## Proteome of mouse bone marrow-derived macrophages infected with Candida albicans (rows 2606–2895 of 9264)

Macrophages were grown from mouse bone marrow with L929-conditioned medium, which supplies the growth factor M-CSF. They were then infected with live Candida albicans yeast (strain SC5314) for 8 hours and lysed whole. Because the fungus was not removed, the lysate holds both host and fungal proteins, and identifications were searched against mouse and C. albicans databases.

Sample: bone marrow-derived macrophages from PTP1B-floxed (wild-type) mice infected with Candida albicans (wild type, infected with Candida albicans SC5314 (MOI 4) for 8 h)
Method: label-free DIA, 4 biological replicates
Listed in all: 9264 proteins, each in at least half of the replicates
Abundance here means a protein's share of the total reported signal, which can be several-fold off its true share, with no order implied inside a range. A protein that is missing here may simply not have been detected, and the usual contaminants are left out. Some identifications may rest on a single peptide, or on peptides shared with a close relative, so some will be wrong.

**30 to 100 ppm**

| Gene name | Accession | Protein | Organism |
| --- | --- | --- | --- |
| AAT22 | A0A1D8PL85 | Aspartate aminotransferase | Candida albicans |
| Abcb1b | P06795 | ATP-dependent translocase ABCB1 | Mus musculus |
| Abcb7 | Q61102 | Iron-sulfur clusters transporter ABCB7, mitochondrial | Mus musculus |
| Abcd3 | P55096 | ATP-binding cassette sub-family D member 3 | Mus musculus |
| Acad8 | Q9D7B6 | Isobutyryl-CoA dehydrogenase, mitochondrial | Mus musculus |
| Acadsb | Q9DBL1 | Short/branched chain specific acyl-CoA dehydrogenase, mitochondrial | Mus musculus |
| ACO2 | A0A1D8PT27 | Aconitate hydratase, mitochondrial | Candida albicans |
| Acot2 | Q9QYR9 | Acyl-coenzyme A thioesterase 2, mitochondrial | Mus musculus |
| Actr10 | Q9QZB7 | Actin-related protein 10 | Mus musculus |
| Adam8 | Q05910 | Disintegrin and metalloproteinase domain-containing protein 8 | Mus musculus |
| ADE2 | Q92210 | Phosphoribosylaminoimidazole carboxylase | Candida albicans |
| Adpgk | Q8VDL4 | ADP-dependent glucokinase | Mus musculus |
| AGE3 | A0A1D8PCP6 | Age3p | Candida albicans |
| Agfg1 | Q8K2K6 | Arf-GAP domain and FG repeat-containing protein 1 | Mus musculus |
| Aip | O08915 | AH receptor-interacting protein | Mus musculus |
| Akr7a2 | Q8CG76 | Aflatoxin B1 aldehyde reductase member 2 | Mus musculus |
| Anp32e | P97822 | Acidic leucine-rich nuclear phosphoprotein 32 family member E | Mus musculus |
| Apaf1 | O88879 | Apoptotic protease-activating factor 1 | Mus musculus |
| Arfgef2 | A2A5R2 | Brefeldin A-inhibited guanine nucleotide-exchange protein 2 | Mus musculus |
| Arhgap22 | Q8BL80 | Rho GTPase-activating protein 22 | Mus musculus |
| ARP2 | A0A1D8PTX1 | Actin-related protein 2 | Candida albicans |
| Ascc3 | E9PZJ8 | Activating signal cointegrator 1 complex subunit 3 | Mus musculus |
| ASM3 | Q5ABD3 | Asm3p | Candida albicans |
| Atp5f1e | P56382 | ATP synthase F(1) complex subunit epsilon, mitochondrial | Mus musculus |
| Atp6ap2 | Q9CYN9 | Renin receptor | Mus musculus |
| Baz1b | Q9Z277 | Tyrosine-protein kinase BAZ1B | Mus musculus |
| Bclaf1 | Q8K019 | Bcl-2-associated transcription factor 1 | Mus musculus |
| Bid | P70444 | BH3-interacting domain death agonist | Mus musculus |
| Brcc3 | P46737 | Lys-63-specific deubiquitinase BRCC36 | Mus musculus |
| BUD7 | Q59N76 | Exomer complex subunit | Candida albicans |
| CAALFM_CR06070WA | Q59V93 | Very-long-chain 3-oxoacyl-CoA reductase | Candida albicans |
| CAP01 | Q5A893 | F-actin-capping protein subunit alpha | Candida albicans |
| Ccar1 | Q8CH18 | Cell division cycle and apoptosis regulator protein 1 | Mus musculus |
| Ccdc47 | Q9D024 | PAT complex subunit CCDC47 | Mus musculus |
| Ccdc88b | Q4QRL3 | Coiled-coil domain-containing protein 88B | Mus musculus |
| Cd47 | Q61735 | Leukocyte surface antigen CD47 | Mus musculus |
| Cd48 | P18181 | CD48 antigen | Mus musculus |
| CDC37 | Q8X1E6 | Hsp90 co-chaperone Cdc37 | Candida albicans |
| Cdipt | Q8VDP6 | CDP-diacylglycerol--inositol 3-phosphatidyltransferase | Mus musculus |
| Cdk2 | P97377 | Cyclin-dependent kinase 2 | Mus musculus |
| Cdk6 | Q64261 | Cyclin-dependent kinase 6 | Mus musculus |
| Cep170 | Q6A065 | Centrosomal protein of 170 kDa | Mus musculus |
| Cfp | P11680 | Properdin | Mus musculus |
| Cherp | Q8CGZ0 | Calcium homeostasis endoplasmic reticulum protein | Mus musculus |
| Cmas | Q99KK2 | N-acylneuraminate cytidylyltransferase | Mus musculus |
| CMK2 | Q59XV1 | Calmodulin-dependent protein kinase | Candida albicans |
| Cnrip1 | Q5M8N0 | CB1 cannabinoid receptor-interacting protein 1 | Mus musculus |
| Commd3 | Q63829 | COMM domain-containing protein 3 | Mus musculus |
| Copz1 | P61924 | Coatomer subunit zeta-1 | Mus musculus |
| CPA2 | Q5A8A6 | Carbamoyl-phosphate synthase (Glutamine-hydrolyzing) | Candida albicans |
| Crk | Q64010 | Adapter molecule crk | Mus musculus |
| Csf1r | P09581 | Macrophage colony-stimulating factor 1 receptor | Mus musculus |
| CTA2 | A0A1D8PC38 | Cta2p | Candida albicans |
| Ctsh | P49935 | Pro-cathepsin H | Mus musculus |
| CUE5 | A0A1D8PDI5 | Ubiquitin-binding protein | Candida albicans |
| Cul2 | Q9D4H8 | Cullin-2 | Mus musculus |
| Cul3 | Q9JLV5 | Cullin-3 | Mus musculus |
| CUP5 | A0A1D8PK00 | V-type proton ATPase proteolipid subunit | Candida albicans |
| CYM1 | Q5A301 | Presequence protease, mitochondrial | Candida albicans |
| Cyp51a1 | Q8K0C4 | Lanosterol 14-alpha demethylase | Mus musculus |
| CYS3 | Q5A362 | Cystathionine gamma-lyase | Candida albicans |
| Dctn3 | Q9Z0Y1 | Dynactin subunit 3 | Mus musculus |
| Ddx23 | D3Z0M9 | D3Z0RNA helicase | Mus musculus |
| Dennd10 | Q9D8N2 | DENN domain-containing protein 10 | Mus musculus |
| Dhrs7 | Q9CXR1 | Dehydrogenase/reductase SDR family member 7 | Mus musculus |
| Dnase2 | P56542 | Deoxyribonuclease-2-alpha | Mus musculus |
| Dock1 | Q8BUR4 | Dedicator of cytokinesis protein 1 | Mus musculus |
| Dtx3l | Q3UIR3 | E3 ubiquitin-protein ligase DTX3L | Mus musculus |
| Eci1 | P42125 | Enoyl-CoA delta isomerase 1, mitochondrial | Mus musculus |
| ERP5 | A0A1D8PF48 | Erp5p | Candida albicans |
| Fcer1g | P20491 | High affinity immunoglobulin epsilon receptor subunit gamma | Mus musculus |
| Fhod1 | Q6P9Q4 | FH1/FH2 domain-containing protein 1 | Mus musculus |
| FPR3 | Q59VR3 | FK506-binding protein 3 | Candida albicans |
| FRE7 | A0A1D8PTG2 | Fre7p | Candida albicans |
| FUM11 | Q5A6L1 | fumarate hydratase | Candida albicans |
| Gabarapl1 | Q8R3R8 | Gamma-aminobutyric acid receptor-associated protein-like 1 | Mus musculus |
| Gale | Q8R059 | UDP-glucose 4-epimerase | Mus musculus |
| Gamt | O35969 | Guanidinoacetate N-methyltransferase | Mus musculus |
| GAR1 | A0A1D8PF56 | H/ACA ribonucleoprotein complex subunit | Candida albicans |
| Gatm | Q9D964 | Glycine amidinotransferase, mitochondrial | Mus musculus |
| Gemin5 | Q8BX17 | Gem-associated protein 5 | Mus musculus |
| Gk | Q64516 | Glycerol kinase | Mus musculus |
| Glmp | Q9JHJ3 | Glycosylated lysosomal membrane protein | Mus musculus |
| Gmppa | Q922H4 | Mannose-1-phosphate guanylyltransferase regulatory subunit alpha | Mus musculus |
| Golga2 | Q921M4 | Golgin subfamily A member 2 | Mus musculus |
| Golga3 | P55937 | Golgin subfamily A member 3 | Mus musculus |
| Golga5 | Q9QYE6 | Golgin subfamily A member 5 | Mus musculus |
| Grpel1 | Q99LP6 | GrpE protein homolog 1, mitochondrial | Mus musculus |
| Gstp1 | P19157 | Glutathione S-transferase P 1 | Mus musculus |
| Heatr5b | Q8C547 | HEAT repeat-containing protein 5B | Mus musculus |
| HEM15 | Q59U72 | Ferrochelatase | Candida albicans |
| HGT6 | Q5AD47 | Hexose transporter | Candida albicans |
| HHO1 | A0A1D8PR93 | Histone H1 | Candida albicans |
| HHT3 | Q5ADQ0 | Histone H3.3 | Candida albicans |
| HMA1 | A0A1D8PG18 | tRNA threonylcarbamoyladenosine dehydratase | Candida albicans |
| Hnrnpdl | Q9Z130 | Heterogeneous nuclear ribonucleoprotein D-like | Mus musculus |
| HNT1 | Q59WG0 | Adenosine 5'-monophosphoramidase HNT1 | Candida albicans |
| HOM3 | A0A1D8PMB8 | Aspartokinase | Candida albicans |
| Hsdl2 | Q2TPA8 | Hydroxysteroid dehydrogenase-like protein 2 | Mus musculus |
| IFE2 | A0A1D8PSZ0 | Ife2p | Candida albicans |
| Ifi30 | Q9ESY9 | Gamma-interferon-inducible lysosomal thiol reductase | Mus musculus |
| Ikbkb | O88351 | Inhibitor of nuclear factor kappa-B kinase subunit beta | Mus musculus |
| Ilvbl | Q8BU33 | 2-hydroxyacyl-CoA lyase 2 | Mus musculus |
| Kdm1a | Q6ZQ88 | Lysine-specific histone demethylase 1A | Mus musculus |
| Lcp2 | Q60787 | Lymphocyte cytosolic protein 2 | Mus musculus |
| LEU1 | A0A1D8PRP8 | 3-isopropylmalate dehydratase | Candida albicans |
| LHS1 | A0A1D8PGU0 | Hsp70 family chaperone | Candida albicans |
| MAE1 | Q5A4M2 | Malate dehydrogenase (Oxaloacetate-decarboxylating) | Candida albicans |
| Mapkapk2 | P49138 | MAP kinase-activated protein kinase 2 | Mus musculus |
| Mavs | Q8VCF0 | Mitochondrial antiviral-signaling protein | Mus musculus |
| Mecr | Q9DCS3 | Enoyl-[acyl-carrier-protein] reductase, mitochondrial | Mus musculus |
| Mob4 | Q6PEB6 | MOB-like protein phocein | Mus musculus |
| MP65 | Q59XX2 | Cell surface mannoprotein MP65 | Candida albicans |
| MRF1 | Q59TU5 | enoyl-[acyl-carrier-protein] reductase | Candida albicans |
| Mri1 | Q9CQT1 | Methylthioribose-1-phosphate isomerase | Mus musculus |
| Msra | Q9D6Y7 | Mitochondrial peptide methionine sulfoxide reductase | Mus musculus |
| Mtor | Q9JLN9 | Serine/threonine-protein kinase mTOR | Mus musculus |
| Mvd | Q99JF5 | Diphosphomevalonate decarboxylase | Mus musculus |
| Naa25 | Q8BWZ3 | N-alpha-acetyltransferase 25, NatB auxiliary subunit | Mus musculus |
| Nasp | Q99MD9 | Nuclear autoantigenic sperm protein | Mus musculus |
| Naxd | Q9CZ42 | ATP-dependent (S)-NAD(P)H-hydrate dehydratase | Mus musculus |
| NFS1 | P87185 | Cysteine desulfurase, mitochondrial | Candida albicans |
| Nif3l1 | Q9EQ80 | NIF3-like protein 1 | Mus musculus |
| Nit2 | Q9JHW2 | Omega-amidase NIT2 | Mus musculus |
| Nmi | O35309 | N-myc-interactor | Mus musculus |
| NOG1 | A0A1D8PKD3 | Nucleolar GTP-binding protein 1 | Candida albicans |
| Npepl1 | Q6NSR8 | Probable aminopeptidase NPEPL1 | Mus musculus |
| Nt5dc2 | A0A2I3BR81 | A0A2I35'-nucleotidase domain containing 2 | Mus musculus |
| Nup133 | Q8R0G9 | Nuclear pore complex protein Nup133 | Mus musculus |
| Nup153 | E9Q3G8 | Nuclear pore complex protein Nup153 | Mus musculus |
| Nup37 | Q9CWU9 | Nucleoporin Nup37 | Mus musculus |
| Nup62 | Q63850 | Nuclear pore glycoprotein p62 | Mus musculus |
| Oga | Q9EQQ9 | Protein O-GlcNAcase | Mus musculus |
| Ogfr | Q99PG2 | Opioid growth factor receptor | Mus musculus |
| Opa1 | P58281 | Dynamin-like GTPase OPA1, mitochondrial | Mus musculus |
| orf19.10054 | Q5A9E7 | Uncharacterized protein | Candida albicans |
| orf19.11094 | Q59Y38 | Zinc finger CHCC-type domain-containing protein | Candida albicans |
| orf19.13116 | A0A1D8PL12 | MHD domain-containing protein | Candida albicans |
| orf19.3518 | A0A1D8PT04 | Mitochondrial 2-oxodicarboxylate carrier | Candida albicans |
| orf19.4450.1 | A0A1D8PE03 | Uncharacterized protein | Candida albicans |
| orf19.5660.1 | A0A1D8PL02 | ATP synthase subunit e, mitochondrial | Candida albicans |
| orf19.5698 | A0A1D8PMT8 | Mitochondrial 54S ribosomal protein MRPL1 | Candida albicans |
| orf19.6596 | A0A1D8PU04 | S-formylglutathione hydrolase | Candida albicans |
| orf19.6612 | A0A1D8PTZ6 | Probable electron transfer flavoprotein subunit beta | Candida albicans |
| orf19.7830 | A0A1D8PIF1 | SAP domain-containing protein | Candida albicans |
| orf19.8222 | Q59X88 | SsuA/THI5-like domain-containing protein | Candida albicans |
| orf19.8686 | A0A1D8PQD4 | E2 ubiquitin-conjugating enzyme | Candida albicans |
| orf19.8815 | A0A1D8PE78 | Importin-alpha export receptor | Candida albicans |
| orf19.8990 | A0A1D8PM15 | WW domain-containing protein | Candida albicans |
| orf19.9151 | A0A1D8PGR5 | S1 motif domain-containing protein | Candida albicans |
| orf19.9194 | A0A1D8PJD2 | Deoxyhypusine synthase | Candida albicans |
| orf19.9523 | A0A1D8PN49 | Mitochondrial 54S ribosomal protein IMG1 | Candida albicans |
| orf19.9638 | A0A1D8PG37 | Uncharacterized protein | Candida albicans |
| orf19.9799 | A0A1D8PHU0 | Mitochondrial 54S ribosomal protein MRPL50 | Candida albicans |
| orf19.9815 | Q59Z25 | Mitochondrial nucleoid protein | Candida albicans |
| Pbk | Q9JJ78 | Lymphokine-activated killer T-cell-originated protein kinase | Mus musculus |
| Pcnp | Q6P8I4 | PEST proteolytic signal-containing nuclear protein | Mus musculus |
| Pdap1 | Q3UHX2 | 28 kDa heat- and acid-stable phosphoprotein | Mus musculus |
| PDX3 | A0A1D8PSU2 | pyridoxal 5'-phosphate synthase | Candida albicans |
| Pfdn1 | Q9CWM4 | Prefoldin subunit 1 | Mus musculus |
| Pfdn2 | O70591 | Prefoldin subunit 2 | Mus musculus |
| Pgam5 | Q8BX10 | Serine/threonine-protein phosphatase PGAM5, mitochondrial | Mus musculus |
| PHO84 | A0A1D8PF54 | Phosphate transporter | Candida albicans |
| Pigs | Q6PD26 | GPI-anchor transamidase component PIGS | Mus musculus |
| Pik3r1 | P26450 | Phosphatidylinositol 3-kinase regulatory subunit alpha | Mus musculus |
| Pip4k2a | O70172 | Phosphatidylinositol 5-phosphate 4-kinase type-2 alpha | Mus musculus |
| Pip4k2b | Q80XI4 | Phosphatidylinositol 5-phosphate 4-kinase type-2 beta | Mus musculus |
| Plau | P06869 | Urokinase-type plasminogen activator | Mus musculus |
| Pltp | P55065 | Phospholipid transfer protein | Mus musculus |
| Pml | Q60953 | Protein PML | Mus musculus |
| Pmpca | Q9DC61 | Mitochondrial-processing peptidase subunit alpha | Mus musculus |
| Pnpt1 | Q8K1R3 | Polyribonucleotide nucleotidyltransferase 1, mitochondrial | Mus musculus |
| Pon2 | Q62086 | Serum paraoxonase/arylesterase 2 | Mus musculus |
| Ppm1a | P49443 | Protein phosphatase 1A | Mus musculus |
| Ppm1g | Q61074 | Protein phosphatase 1G | Mus musculus |
| Ppp2r5c | Q60996 | Serine/threonine-protein phosphatase 2A 56 kDa regulatory subunit gamma isoform | Mus musculus |
| Prcp | Q7TMR0 | Lysosomal Pro-X carboxypeptidase | Mus musculus |
| PRE10 | A0A1D8PQW1 | Proteasome core particle subunit alpha 7 | Candida albicans |
| PRE2 | Q59Z65 | proteasome endopeptidase complex | Candida albicans |
| Prmt5 | Q8CIG8 | Protein arginine N-methyltransferase 5 | Mus musculus |
| Prpf6 | Q91YR7 | Pre-mRNA-processing factor 6 | Mus musculus |
| Psmb5 | O55234 | Proteasome subunit beta type-5 | Mus musculus |
| Ptgr2 | Q8VDQ1 | Prostaglandin reductase 2 | Mus musculus |
| Ptpn7 | Q8BUM3 | Tyrosine-protein phosphatase non-receptor type 7 | Mus musculus |
| Purb | O35295 | Transcriptional regulator protein Pur-beta | Mus musculus |
| PUT2 | Q5AK46 | Multifunctional fusion protein | Candida albicans |
| Rab7b | Q8VEA8 | Ras-related protein Rab-7b | Mus musculus |
| Rad21 | Q61550 | Double-strand-break repair protein rad21 homolog | Mus musculus |
| Ranbp3 | Q9CT10 | Ran-binding protein 3 | Mus musculus |
| Ranbp6 | Q8BIV3 | Ran-binding protein 6 | Mus musculus |
| Raph1 | F2Z3U3 | F2Z3Ras association (RalGDS/AF-6) and pleckstrin homology domains 1 | Mus musculus |
| Rasa3 | Q60790 | Ras GTPase-activating protein 3 | Mus musculus |
| Raver1 | Q9CW46 | Ribonucleoprotein PTB-binding 1 | Mus musculus |
| Rbm25 | B2RY56 | RNA-binding protein 25 | Mus musculus |
| Rer1 | Q9CQU3 | Protein RER1 | Mus musculus |
| RET2 | A0A1D8PND9 | Coatomer subunit delta | Candida albicans |
| Rheb | Q921J2 | GTP-binding protein Rheb | Mus musculus |
| RMD9 | Q5A2V2 | RNA-binding protein RMD9, mitochondrial | Candida albicans |
| RPA135 | A0A1D8PQM4 | DNA-directed RNA polymerase subunit beta | Candida albicans |
| RPN7 | A0A1D8PTV0 | Proteasome regulatory particle lid subunit | Candida albicans |
| RPN8 | A0A1D8PNA8 | Proteasome regulatory particle lid subunit | Candida albicans |
| RPT1 | Q5A2A0 | Proteasome regulatory particle base subunit | Candida albicans |
| RVS161 | Q5AFE4 | Regulator of cytoskeleton and endocytosis RVS161 | Candida albicans |
| Safb2 | Q80YR5 | Scaffold attachment factor B2 | Mus musculus |
| SCL1 | A0A1D8PJ20 | Proteasome core particle subunit alpha 1 | Candida albicans |
| Sephs1 | Q8BH69 | Selenide, water dikinase 1 | Mus musculus |
| Septin8 | Q8CHH9 | Septin-8 | Mus musculus |
| SFH5 | Q5AP66 | Phosphatidylinositol transfer protein SFH5 | Candida albicans |
| Sipa1 | P46062 | Signal-induced proliferation-associated protein 1 | Mus musculus |
| Slc12a4 | Q9JIS8 | Solute carrier family 12 member 4 | Mus musculus |
| SNL1 | Q59NB3 | Snl1p | Candida albicans |
| Spcs3 | Q6ZWQ7 | Signal peptidase complex subunit 3 | Mus musculus |
| SPT6 | Q3MNT0 | Transcription elongation factor SPT6 | Candida albicans |
| SSN6 | Q5ADP3 | Transcription regulator | Candida albicans |
| Stat5b | P42232 | Signal transducer and activator of transcription 5B | Mus musculus |
| Stk10 | O55098 | Serine/threonine-protein kinase 10 | Mus musculus |
| Stx8 | O88983 | Syntaxin-8 | Mus musculus |
| SVF1 | Q5ABA2 | Ceramide-binding protein SVF1 | Candida albicans |
| Syne1 | Q6ZWR6 | Nesprin-1 | Mus musculus |
| Tbc1d5 | Q80XQ2 | TBC1 domain family member 5 | Mus musculus |
| THR1 | Q92209 | Homoserine kinase | Candida albicans |
| TIF11 | Q5A5P8 | Eukaryotic translation initiation factor 4C | Candida albicans |
| TIM23 | Q59YG5 | Mitochondrial import inner membrane translocase subunit TIM23 | Candida albicans |
| Tlr6 | Q9EPW9 | Toll-like receptor 6 | Mus musculus |
| Tmco1 | Q921L3 | Calcium load-activated calcium channel | Mus musculus |
| Tmed4 | Q8R1V4 | Transmembrane emp24 domain-containing protein 4 | Mus musculus |
| Tmem214 | Q8BM55 | Transmembrane protein 214 | Mus musculus |
| Tmem33 | Q9CR67 | Transmembrane protein 33 | Mus musculus |
| Tmx1 | Q8VBT0 | Thioredoxin-related transmembrane protein 1 | Mus musculus |
| Tnpo2 | Q99LG2 | Transportin-2 | Mus musculus |
| Tor3a | Q9ER38 | Torsin-3A | Mus musculus |
| Tpm1 | P58771 | Tropomyosin alpha-1 chain | Mus musculus |
| Tram1 | Q91V04 | Translocating chain-associated membrane protein 1 | Mus musculus |
| Trappc3 | O55013 | Trafficking protein particle complex subunit 3 | Mus musculus |
| Trim47 | Q8C0E3 | E3 ubiquitin-protein ligase TRIM47 | Mus musculus |
| Trip11 | E9Q512 | E9Thyroid hormone receptor interactor 11 | Mus musculus |
| Trmt2a | Q8BNV1 | tRNA (uracil-5-)-methyltransferase homolog A | Mus musculus |
| TRP99 | A0A1D8PDN3 | Trp99p | Candida albicans |
| Tsnax | Q9QZE7 | Translin-associated protein X | Mus musculus |
| TTR1 | Q5ABB1 | Dithiol glutaredoxin | Candida albicans |
| U2surp | Q6NV83 | U2 snRNP-associated SURP motif-containing protein | Mus musculus |
| Ube2z | Q3UE37 | Ubiquitin-conjugating enzyme E2 Z | Mus musculus |
| UBP6 | A0A1D8PC77 | Ubiquitin carboxyl-terminal hydrolase | Candida albicans |
| Ufd1 | P70362 | Ubiquitin recognition factor in ER-associated degradation protein 1 | Mus musculus |
| Ufl1 | Q8CCJ3 | E3 UFM1-protein ligase 1 | Mus musculus |
| Usp47 | Q8BY87 | Ubiquitin carboxyl-terminal hydrolase 47 | Mus musculus |
| Vps45 | P97390 | Vacuolar protein sorting-associated protein 45 | Mus musculus |
| Vps52 | Q8C754 | Vacuolar protein sorting-associated protein 52 homolog | Mus musculus |
| Vps53 | Q8CCB4 | Vacuolar protein sorting-associated protein 53 homolog | Mus musculus |
| VTC3 | A0A1D8PSJ6 | Vacuolar transporter chaperone | Candida albicans |
| Vwa8 | Q8CC88 | von Willebrand factor A domain-containing protein 8 | Mus musculus |
| Washc1 | Q8VDD8 | WASH complex subunit 1 | Mus musculus |
| Wdfy2 | Q8BUB4 | WD repeat and FYVE domain-containing protein 2 | Mus musculus |
| Xpo7 | Q9EPK7 | Exportin-7 | Mus musculus |
| Xpot | Q9CRT8 | Exportin-T | Mus musculus |
| YPT1 | Q5AI00 | Rab family GTPase | Candida albicans |

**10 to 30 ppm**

| Gene | Protein id | Protein name | Organism |
| --- | --- | --- | --- |
| Adam10 | O35598 | Disintegrin and metalloproteinase domain-containing protein 10 | Mus musculus |
| Akt1 | P31750 | RAC-alpha serine/threonine-protein kinase | Mus musculus |
| Ampd2 | Q9DBT5 | AMP deaminase 2 | Mus musculus |
| Ano6 | Q6P9J9 | Anoctamin-6 | Mus musculus |
| Arpc5l | Q9D898 | Actin-related protein 2/3 complex subunit 5-like protein | Mus musculus |
| ATO1 | A0A1D8PJ22 | Ato1p | Candida albicans |
| Atp6v1f | Q9D1K2 | V-type proton ATPase subunit F | Mus musculus |
| Cnp | P16330 | 2',3'-cyclic-nucleotide 3'-phosphodiesterase | Mus musculus |
| Cops7a | Q9CZ04 | COP9 signalosome complex subunit 7a | Mus musculus |
| Dad1 | P61804 | Dolichyl-diphosphooligosaccharide--protein glycosyltransferase subunit DAD1 | Mus musculus |
| Dpp9 | Q8BVG4 | Dipeptidyl peptidase 9 | Mus musculus |
| Dynlrb1 | P62627 | Dynein light chain roadblock-type 1 | Mus musculus |
| Ergic1 | Q9DC16 | Endoplasmic reticulum-Golgi intermediate compartment protein 1 | Mus musculus |
| Galm | Q8K157 | Galactose mutarotase | Mus musculus |
| GPD1 | Q59XU9 | Glycerol-3-phosphate dehydrogenase | Candida albicans |
| HOG1 | Q92207 | Mitogen-activated protein kinase HOG1 | Candida albicans |
| Isoc1 | Q91V64 | Isochorismatase domain-containing protein 1 | Mus musculus |
| Luc7l2 | Q7TNC4 | Putative RNA-binding protein Luc7-like 2 | Mus musculus |
| Ncbp1 | Q3UYV9 | Nuclear cap-binding protein subunit 1 | Mus musculus |
| Nop2 | Q922K7 | 28S rRNA (cytosine-C(5))-methyltransferase | Mus musculus |
| orf19.10730 | A0A1D8PNT7 | Calcineurin-like phosphoesterase domain-containing protein | Candida albicans |
| orf19.11291 | A0A1D8PM44 | Methylenetetrahydrofolate dehydrogenase (NAD(+)) | Candida albicans |
| orf19.13170 | A0A1D8PQ89 | Mitochondrial 37S ribosomal protein MRP4 | Candida albicans |
| Pcp4l1 | Q6W8Q3 | Purkinje cell protein 4-like protein 1 | Mus musculus |
| PEP1 | A0A1D8PFH5 | Type I sorting receptor | Candida albicans |
| Rabgap1 | A2AWA9 | Rab GTPase-activating protein 1 | Mus musculus |
| Rel | P15307 | Proto-oncogene c-Rel | Mus musculus |
| RPO41 | A0A1D8PCA4 | DNA-directed RNA polymerase | Candida albicans |
| Rps6ka1 | P18653 | Ribosomal protein S6 kinase alpha-1 | Mus musculus |
| Snrpf | P62307 | Small nuclear ribonucleoprotein F | Mus musculus |
| TPS1 | Q92410 | Alpha,alpha-trehalose-phosphate synthase [UDP-forming] | Candida albicans |
| Tradd | Q3U0V2 | Tumor necrosis factor receptor type 1-associated DEATH domain protein | Mus musculus |
| VMA6 | A0A1D8PKX3 | V-type proton ATPase subunit | Candida albicans |
| Xrn1 | P97789 | 5'-3' exoribonuclease 1 | Mus musculus |